# Neurospora crassa Mitochondrial hypoxia responsive domain-containing protein (NCU02623)

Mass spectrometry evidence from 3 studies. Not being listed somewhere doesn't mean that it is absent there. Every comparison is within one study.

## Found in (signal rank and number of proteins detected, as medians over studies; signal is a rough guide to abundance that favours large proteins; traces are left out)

  cultured cells	#780 of 3200 (2 studies, 320 to 1200)
  conidia	#1700 of 3600 (1 study)
  mycelium	#2000 of 3600 (1 study)